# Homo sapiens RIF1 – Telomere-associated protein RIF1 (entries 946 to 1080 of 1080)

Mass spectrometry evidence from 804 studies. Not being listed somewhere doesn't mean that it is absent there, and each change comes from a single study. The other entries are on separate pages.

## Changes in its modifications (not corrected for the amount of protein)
* S2196 phosphorylation (Q5UIP0): human OVCAR5 ovarian cancer cells | cisplatin for 24 h vs untreated, V5 control cells | 3.9-fold higher (n=4)
* S2196 phosphorylation (Q5UIP0): human PANC-1 pancreatic carcinoma cells | vvDD-IL2 vaccinia virus infection vs mock | 2-fold lower (n=4)
* S2196 phosphorylation (Q5UIP0): human pancreatic ductal adenocarcinoma cells | copanlisib (24 h) vs vehicle control (24 h) | 2.7-fold lower (n=3)
* S2196 phosphorylation (Q5UIP0): human pancreatic ductal adenocarcinoma cells | copanlisib plus subasumstat (24 h) vs vehicle control (24 h) | 2.3-fold lower (n=3)
* S2196 phosphorylation (Q5UIP0): human retinal pigment epithelial cells | USP7 inhibitor (2 h) vs untreated | 1.5-fold higher (n=3)
* S2196 phosphorylation (Q5UIP0): human retinal pigment epithelial cells | USP7 inhibitor (4 h) vs untreated | 1.6-fold higher (n=2)
* S2196 phosphorylation (Q5UIP0): human retinal pigment epithelial cells | okadaic acid vs untreated | 1.8-fold higher (n=3)
* S2196 phosphorylation (Q5UIP0): human RPE1 epithelial cells | DYRK1B-SFB overexpression (doxycycline, 36 h) vs DYRK1B control line | 1.8-fold lower (n=2)
* S2196 phosphorylation (Q5UIP0): human RPE-1 retinal pigment epithelial cells | DYRK1A(WT)-SFB overexpression vs parental | 3.8-fold lower (n=4)
* S2196 phosphorylation (Q5UIP0): human RPE-1 retinal pigment epithelial cells | kinase-dead DYRK1A(K188R)-SFB vs wild-type DYRK1A-SFB overexpression | 3.5-fold higher (n=4)
* S2196 phosphorylation (Q5UIP0): human skin-derived mast cells cultured from skin | SCF (8 min) vs untreated | 3-fold higher (n=3)
* S2196 phosphorylation (Q5UIP0): human pluripotent stem cells differentiating into cerebral organoids | 4 days vs 0 min of differentiation | 2.4-fold lower (n=4)
* S2196 phosphorylation (Q5UIP0): human pluripotent stem cells differentiating into cerebral organoids | 8 days vs 0 min of differentiation | 3.3-fold lower (n=4)
* S2196 phosphorylation (Q5UIP0): human SU-DHL-4 cells | additional 10% serum (10 min) vs untreated | 1.5-fold lower (n=4)
* S2196 phosphorylation (Q5UIP0): human U2OS osteosarcoma cells | ionizing irradiation vs untreated, urea lysis | 2.1-fold lower (n=3)
* S2196 phosphorylation (Q5UIP0): human U2OS osteosarcoma cells | ionizing irradiation vs untreated, RNA-Bee lysis | 2.5-fold lower (n=3)
* S2205 phosphorylation (Q5UIP0): human BT-474 cells | 10% serum (10 min) vs untreated | 3.1-fold higher (n=4)
* S2205 phosphorylation (Q5UIP0): human cardiac myocytes (HCM) in culture | 10% serum (10 min) vs untreated | 12-fold higher (n=4)
* S2205 phosphorylation (Q5UIP0): human DLD-1 cells | 10% serum (10 min) vs untreated | 5.5-fold higher (n=4)
* S2205 phosphorylation (Q5UIP0): human NCI-H358 lung cancer cells | MRTX1257 (24 h) vs DMSO | 1.4-fold lower (n=4)
* S2205 phosphorylation (Q5UIP0): human HaCaT cells | 10% serum (10 min) vs untreated | 39-fold higher (n=4)
* S2205 phosphorylation (Q5UIP0): human hepatocellular carcinoma cells, phosphopeptide-enriched | glucagon vs vehicle | 8.4-fold higher (n=4)
* S2205 phosphorylation (Q5UIP0): human HepG2 cells | 10% serum (10 min) vs untreated | 6.4-fold higher (n=4)
* S2205 phosphorylation (Q5UIP0): human MIA PaCa-2 pancreatic cancer cells | MRTX1257 (24 h) vs DMSO | 1.4-fold lower (n=4)
* S2205 phosphorylation (Q5UIP0): human ML-1 cells | 10% serum (10 min) vs untreated | 4.8-fold higher (n=4)
* S2205 phosphorylation (Q5UIP0): human PANC-1 pancreatic carcinoma cells | vvDD-IL2 vaccinia virus infection vs mock | 1.8-fold lower (n=4)
* S2205 phosphorylation (Q5UIP0): human RPE-1 retinal pigment epithelial cells | DYRK1A(WT)-SFB overexpression vs parental | 4.6-fold lower (n=4)
* S2205 phosphorylation (Q5UIP0): human RPE-1 retinal pigment epithelial cells | kinase-dead DYRK1A(K188R)-SFB vs wild-type DYRK1A-SFB overexpression | 5.3-fold higher (n=4)
* S2205 phosphorylation (Q5UIP0): human pluripotent stem cells differentiating into cerebral organoids | 8 days vs 0 min of differentiation | 1.4-fold lower (n=4)
* S2205 phosphorylation (Q5UIP0): human SW-480 colorectal adenocarcinoma cells | LB-100 (4 µM, 12 h) vs untreated | 4-fold higher (n=4)
* S2230 phosphorylation (Q5UIP0): human OVCAR5 ovarian cancer cells | cisplatin for 24 h vs untreated, V5-CT45 cells | quantified only in CT45 cisplatin 24h (n=4)
* S2233 phosphorylation (Q5UIP0): human pluripotent stem cells differentiating into cerebral organoids | 4 days vs 0 min of differentiation | 2.2-fold lower (n=4)
* S2233 phosphorylation (Q5UIP0): human pluripotent stem cells differentiating into cerebral organoids | 8 days vs 0 min of differentiation | 2.1-fold lower (n=4)
* S2234 phosphorylation (Q5UIP0): human NCI-H358 lung cancer cells | MRTX1257 (24 h) vs DMSO | 2.1-fold lower (n=4)
* S2234 phosphorylation (Q5UIP0): human MIA PaCa-2 pancreatic cancer cells | MRTX1257 (24 h) vs DMSO | 2.3-fold lower (n=4)
* S2234 phosphorylation (Q5UIP0): human pluripotent stem cells differentiating into cerebral organoids | 4 days vs 0 min of differentiation | 1.9-fold lower (n=4)
* S2234 phosphorylation (Q5UIP0): human pluripotent stem cells differentiating into cerebral organoids | 8 days vs 0 min of differentiation | 1.5-fold lower (n=4)
* S2234 phosphorylation (Q5UIP0): human SW-480 colorectal adenocarcinoma cells | LB-100 (4 µM, 12 h) vs untreated | 2.1-fold higher (n=4)
* S2243 phosphorylation (Q5UIP0): human PANC-1 pancreatic carcinoma cells | vvDD-IL2 vaccinia virus infection vs mock | 3.2-fold lower (n=4)
* S2243 phosphorylation (Q5UIP0): human retinal pigment epithelial cells | USP7 inhibitor (4 h) vs untreated | 1.4-fold lower (n=2)
* S2243 phosphorylation (Q5UIP0): human SW-480 colorectal adenocarcinoma cells | LB-100 (4 µM, 12 h) vs untreated | 1.9-fold higher (n=4)
* S2260 phosphorylation (Q5UIP0): human BL-2 Burkitt lymphoma cells | 30 min anti-IgM stimulation vs unstimulated, both with DMSO solvent | 2.2-fold lower (n=2)
* S2260 phosphorylation (Q5UIP0): human pancreatic ductal adenocarcinoma cells | copanlisib (24 h) vs vehicle control (24 h) | 2.5-fold lower (n=3)
* S2260 phosphorylation (Q5UIP0): human pancreatic ductal adenocarcinoma cells | copanlisib plus subasumstat (24 h) vs vehicle control (24 h) | 2.3-fold lower (n=3)
* S2260 phosphorylation (Q5UIP0): human retinal pigment epithelial cells | USP7 inhibitor (2 h) vs untreated | 1.9-fold higher (n=3)
* S2260 phosphorylation (Q5UIP0): human retinal pigment epithelial cells | USP7 inhibitor (4 h) vs untreated | 2.1-fold higher (n=2)
* S2260 phosphorylation (Q5UIP0): human pluripotent stem cells differentiating into cerebral organoids | 4 days vs 0 min of differentiation | 1.6-fold lower (n=4)
* S2260 phosphorylation (Q5UIP0): human pluripotent stem cells differentiating into cerebral organoids | 8 days vs 0 min of differentiation | 1.9-fold lower (n=4)
* S2260 phosphorylation (Q5UIP0): human SW-480 colorectal adenocarcinoma cells | LB-100 (4 µM, 12 h) vs untreated | 1.9-fold higher (n=4)
* S2260 phosphorylation (Q5UIP0): human U251 glioblastoma cells | 10 µM ALGERNON (72 h) vs untreated | 2.1-fold higher (n=4)
* S2265 phosphorylation (Q5UIP0): human BL-2 Burkitt lymphoma cells | 30 min anti-IgM stimulation vs unstimulated, both with DMSO solvent | 3-fold lower (n=2)
* S2265 phosphorylation (Q5UIP0): human pluripotent stem cells differentiating into cerebral organoids | 4 days vs 0 min of differentiation | 2-fold lower (n=4)
* S2265 phosphorylation (Q5UIP0): human pluripotent stem cells differentiating into cerebral organoids | 8 days vs 0 min of differentiation | 1.9-fold lower (n=4)
* S2339 phosphorylation (Q5UIP0): human BL-2 Burkitt lymphoma cells | 30 min anti-IgM stimulation vs unstimulated, both with DMSO solvent | 2.3-fold lower (n=2)
* S2339 phosphorylation (Q5UIP0): human pancreatic ductal adenocarcinoma cells | copanlisib plus subasumstat (24 h) vs vehicle control (24 h) | 2.1-fold lower (n=3)
* S2348 phosphorylation (Q5UIP0): human NCI-H358 lung cancer cells | MRTX1257 (24 h) vs DMSO | 2.1-fold lower (n=4)
* S2348 phosphorylation (Q5UIP0): human HCT116 cells | Salmonella infection (30 min) vs uninfected | 2-fold lower (n=3)
* S2348 phosphorylation (Q5UIP0): human HCT116 cells | Salmonella infection (2 h) vs uninfected | 2.3-fold lower (n=3)
* S2348 phosphorylation (Q5UIP0): human HMEC-1 microvascular endothelial cells | cardiac progenitor cell EVs (30 min) vs PBS | 2-fold higher (n=3)
* S2348 phosphorylation (Q5UIP0): human HMEC-1 microvascular endothelial cells | calcium ionophore-derived EVs (30 min) vs PBS | 1.6-fold higher (n=3)
* S2348 phosphorylation (Q5UIP0): human MIA PaCa-2 pancreatic cancer cells | MRTX1257 (24 h) vs DMSO | 2.8-fold lower (n=4)
* S2348 phosphorylation (Q5UIP0): human PANC-1 pancreatic carcinoma cells | vvDD-IL2 vaccinia virus infection vs mock | 2.1-fold lower (n=4)
* S2348 phosphorylation (Q5UIP0): human retinal pigment epithelial cells | USP7 inhibitor (2 h) vs untreated | 1.5-fold lower (n=3)
* S2348 phosphorylation (Q5UIP0): human retinal pigment epithelial cells | USP7 inhibitor (4 h) vs untreated | 1.6-fold lower (n=2)
* S2348 phosphorylation (Q5UIP0): human retinal pigment epithelial cells | okadaic acid vs untreated | 1.3-fold lower (n=3)
* S2348 phosphorylation (Q5UIP0): human pluripotent stem cells differentiating into cerebral organoids | 4 days vs 0 min of differentiation | 2.3-fold lower (n=4)
* S2348 phosphorylation (Q5UIP0): human pluripotent stem cells differentiating into cerebral organoids | 8 days vs 0 min of differentiation | 3.1-fold lower (n=4)
* S2348 phosphorylation (Q5UIP0): human SW837 colorectal cancer cells | MRTX1257 (72 h) vs DMSO | 2.4-fold lower (n=4)
* S2391 phosphorylation (Q5UIP0): human OVCAR5 ovarian cancer cells | cisplatin for 24 h vs untreated, V5 control cells | 2-fold lower (n=4)
* S2391 phosphorylation (Q5UIP0): human OVCAR5 ovarian cancer cells | cisplatin for 24 h vs untreated, V5-CT45 cells | 2.6-fold lower (n=4)
* S2393 phosphorylation (Q5UIP0): human A549-ACE2 cells | SARS-CoV-2 infection (24 h) vs mock | 1.8-fold higher (n=3)
* S2393 phosphorylation (Q5UIP0): human NCI-H358 lung cancer cells | MRTX1257 (24 h) vs DMSO | 1.6-fold lower (n=4)
* S2393 phosphorylation (Q5UIP0): human NCI-H358 lung cancer cells | MRTX1257 (72 h) vs DMSO | 1.3-fold lower (n=4)
* S2393 phosphorylation (Q5UIP0): human HCT116 cells | Salmonella infection (30 min) vs uninfected | 1.6-fold higher (n=3)
* S2393 phosphorylation (Q5UIP0): human HCT116 cells | Salmonella infection (2 h) vs uninfected | 2.5-fold higher (n=3)
* S2393 phosphorylation (Q5UIP0): human HCT116 cells | Salmonella infection for 2 h vs 30 min | 1.6-fold higher (n=3)
* S2393 phosphorylation (Q5UIP0): human HEL erythroleukemia cells carrying JAK2 V617F | YBX1 shRNA knockdown vs non-targeting shRNA | 5.7-fold higher (n=4)
* S2393 phosphorylation (Q5UIP0): human liver cancer cells | PIM3 overexpression vs control | 2-fold higher (n=3)
* S2393 phosphorylation (Q5UIP0): human MIA PaCa-2 pancreatic cancer cells | MRTX1257 (24 h) vs DMSO | 1.4-fold lower (n=4)
* S2393 phosphorylation (Q5UIP0): human OVCAR5 ovarian cancer cells | cisplatin for 24 h vs untreated, V5-CT45 cells | 9.5-fold lower (n=4)
* S2393 phosphorylation (Q5UIP0): human retinal pigment epithelial cells | USP7 inhibitor (2 h) vs untreated | 1.4-fold higher (n=3)
* S2393 phosphorylation (Q5UIP0): human retinal pigment epithelial cells | USP7 inhibitor (4 h) vs untreated | 1.5-fold higher (n=2)
* S2393 phosphorylation (Q5UIP0): human retinal pigment epithelial cells | okadaic acid vs untreated | 1.8-fold higher (n=3)
* S2393 phosphorylation (Q5UIP0): human RPE-1 retinal pigment epithelial cells | DYRK1A(WT)-SFB overexpression vs parental | 2.3-fold lower (n=4)
* S2393 phosphorylation (Q5UIP0): human RPE-1 retinal pigment epithelial cells | kinase-dead DYRK1A(K188R)-SFB vs wild-type DYRK1A-SFB overexpression | 2.2-fold higher (n=4)
* S2393 phosphorylation (Q5UIP0): human pluripotent stem cells differentiating into cerebral organoids | 8 days vs 0 min of differentiation | 1.4-fold lower (n=4)
* S2393 phosphorylation (Q5UIP0): CMAS knockout THP-1 macrophages stimulated with LPS | lipid-tethered Siglec-9 glycopolypeptide vs vehicle, both with LPS for 5 min | 1.5-fold higher (n=3)
* S2465 phosphorylation (Q5UIP0): human cardiac myocytes (HCM) in culture | 10% serum (10 min) vs untreated | 3.2-fold lower (n=4)
* S2465 phosphorylation (Q5UIP0): human SW-480 colorectal adenocarcinoma cells | LB-100 (4 µM, 12 h) vs untreated | 1.7-fold higher (n=4)
* S401 and/or T409 phosphorylation (Q5UIP0): human SW-480 colorectal adenocarcinoma cells | LB-100 (4 µM, 12 h) vs untreated | 2.2-fold higher (n=4)
* S402 phosphorylation (Q5UIP0): human BL-2 Burkitt lymphoma cells | 30 min anti-IgM stimulation vs unstimulated, both with DMSO solvent | 1.7-fold lower (n=2)
* S402 phosphorylation (Q5UIP0): human cardiac myocytes (HCM) in culture | 10% serum (10 min) vs untreated | 2.9-fold higher (n=4)
* S402 and/or T409 phosphorylation (Q5UIP0): human 59M ovarian cancer cells | CT45 siRNA vs control siRNA, untreated | 1.8-fold higher (n=4)
* S7 phosphorylation (Q5UIP0): human HaCaT cells | 10% serum (10 min) vs untreated | 2.7-fold lower (n=4)
* S782 phosphorylation (Q5UIP0): human 5637 bladder cancer cells | hypoxia and glucose deprivation vs normoxia and glucose-replete | 2.4-fold lower (n=3)
* S782 phosphorylation (Q5UIP0): human NCI-H358 lung cancer cells | MRTX1257 (24 h) vs DMSO | 2.3-fold lower (n=4)
* S782 phosphorylation (Q5UIP0): human MIA PaCa-2 pancreatic cancer cells | MRTX1257 (24 h) vs DMSO | 1.8-fold lower (n=4)
* S782 phosphorylation (Q5UIP0): human PANC-1 pancreatic carcinoma cells | vvDD-IL2 vaccinia virus infection vs mock | 1.4-fold lower (n=4)
* S782 phosphorylation (Q5UIP0): human pancreatic ductal adenocarcinoma cells | copanlisib plus subasumstat (24 h) vs vehicle control (24 h) | 1.8-fold lower (n=3)
* S782 phosphorylation (Q5UIP0): human pluripotent stem cells differentiating into cerebral organoids | 4 days vs 0 min of differentiation | 2.1-fold lower (n=4)
* S782 phosphorylation (Q5UIP0): human pluripotent stem cells differentiating into cerebral organoids | 8 days vs 0 min of differentiation | 2.7-fold lower (n=4)
* S782 phosphorylation (Q5UIP0): human SW-480 colorectal adenocarcinoma cells | LB-100 (4 µM, 12 h) vs untreated | 1.5-fold lower (n=4)
* S782 phosphorylation (Q5UIP0): human SW837 colorectal cancer cells | MRTX1257 (24 h) vs DMSO | 1.7-fold lower (n=4)
* S782 phosphorylation (Q5UIP0): human SW837 colorectal cancer cells | MRTX1257 (72 h) vs DMSO | 1.5-fold lower (n=4)
* T1047 phosphorylation (Q5UIP0): human DLD-1 cells | 10% serum (10 min) vs untreated | 1.7-fold higher (n=4)
* T1047 phosphorylation (Q5UIP0): human HaCaT cells | 10% serum (10 min) vs untreated | 460-fold higher (n=4)
* T1047 phosphorylation (Q5UIP0): human ML-1 cells | 10% serum (10 min) vs untreated | 6.2-fold higher (n=4)
* T1161 phosphorylation (Q5UIP0): human PANC-1 pancreatic carcinoma cells | vvDD-IL2 vaccinia virus infection vs mock | 1.5-fold lower (n=4)
* T1161 phosphorylation (Q5UIP0): human pluripotent stem cells differentiating into cerebral organoids | 8 days vs 0 min of differentiation | 1.7-fold lower (n=4)
* T1220 phosphorylation (Q5UIP0): human DLD-1 cells | 10% serum (10 min) vs untreated | 130-fold higher (n=4)
* T1372 phosphorylation (Q5UIP0): human PANC-1 pancreatic carcinoma cells | vvDD-IL2 vaccinia virus infection vs mock | 1.4-fold higher (n=4)
* T1372 phosphorylation (Q5UIP0): human RPE-1 retinal pigment epithelial cells | kinase-dead DYRK1A(K188R)-SFB vs wild-type DYRK1A-SFB overexpression | 2.1-fold higher (n=4)
* T1408 phosphorylation (Q5UIP0): human DLD-1 cells | 10% serum (10 min) vs untreated | 1.7-fold lower (n=4)
* T1408 phosphorylation (Q5UIP0): human HaCaT cells | 10% serum (10 min) vs untreated | 2.6-fold lower (n=4)
* T1408 phosphorylation (Q5UIP0): human MIA PaCa-2 cells | 10% serum (10 min) vs untreated | 2.6-fold lower (n=4)
* T1473 phosphorylation (Q5UIP0): human ML-1 cells | 10% serum (10 min) vs untreated | 6.8-fold higher (n=4)
* T1518 phosphorylation (Q5UIP0): human PANC-1 pancreatic carcinoma cells | vvDD-IL2 vaccinia virus infection vs mock | 1.8-fold higher (n=4)
* T1806 phosphorylation (Q5UIP0): human HaCaT cells | 10% serum (10 min) vs untreated | 38-fold higher (n=4)
* T1806 phosphorylation (Q5UIP0): human OVCAR5 ovarian cancer cells | cisplatin for 24 h vs untreated, V5-CT45 cells | quantified only in CT45 cisplatin 24h (n=4)
* T1806 phosphorylation (Q5UIP0): human RPE-1 retinal pigment epithelial cells | kinase-dead DYRK1A(K188R)-SFB vs wild-type DYRK1A-SFB overexpression | 2.8-fold higher (n=4)
* T1879 phosphorylation (Q5UIP0): human MIA PaCa-2 pancreatic cancer cells | MRTX1257 (24 h) vs DMSO | 2-fold higher (n=4)
* T1980 phosphorylation (Q5UIP0): FACS-sorted erythroid cells from in vitro differentiation of human CD34+ hematopoietic stem and progenitor cells | orthochromatic stage vs polychromatophilic stage | 5.7-fold lower (n=4)
* T1980 phosphorylation (Q5UIP0): human OVCAR5 ovarian cancer cells | cisplatin for 24 h vs untreated, V5-CT45 cells | 2-fold higher (n=4)
* T2242 phosphorylation (Q5UIP0): human BL-2 Burkitt lymphoma cells | 30 min anti-IgM stimulation vs unstimulated, both with DMSO solvent | 1.8-fold lower (n=2)
* T2242 phosphorylation (Q5UIP0): human MIA PaCa-2 pancreatic cancer cells | MRTX1257 (24 h) vs DMSO | 2-fold lower (n=4)
* T2242 phosphorylation (Q5UIP0): human PANC-1 pancreatic carcinoma cells | vvDD-IL2 vaccinia virus infection vs mock | 3.5-fold lower (n=4)
* T2242 phosphorylation (Q5UIP0): human retinal pigment epithelial cells | USP7 inhibitor (2 h) vs untreated | 1.4-fold lower (n=3)
* T2242 phosphorylation (Q5UIP0): human retinal pigment epithelial cells | USP7 inhibitor (4 h) vs untreated | 1.6-fold lower (n=2)
* T2242 phosphorylation (Q5UIP0): human pluripotent stem cells differentiating into cerebral organoids | 4 days vs 0 min of differentiation | 2.4-fold lower (n=4)
* T2242 phosphorylation (Q5UIP0): human pluripotent stem cells differentiating into cerebral organoids | 8 days vs 0 min of differentiation | 3.1-fold lower (n=4)
* T409 phosphorylation (Q5UIP0): human BL-2 Burkitt lymphoma cells | 30 min anti-IgM stimulation vs unstimulated, both with DMSO solvent | 2.1-fold lower (n=2)
* T409 phosphorylation (Q5UIP0): human OVCAR5 ovarian cancer cells | cisplatin for 24 h vs untreated, V5-CT45 cells | 5.4-fold higher (n=4)
* T409 phosphorylation (Q5UIP0): human PANC-1 pancreatic carcinoma cells | vvDD-IL2 vaccinia virus infection vs mock | 1.5-fold lower (n=4)
* Y2211 phosphotyrosine (Q5UIP0): human TMD8 lymphoma cells expressing BTK | pirtobrutinib vs DMSO in wild-type BTK cells | 2.2-fold lower (n=2)
* Y2211 phosphotyrosine (Q5UIP0): human TMD8 lymphoma cells expressing BTK | pirtobrutinib vs DMSO in BTK L528W cells | 2.6-fold lower (n=3)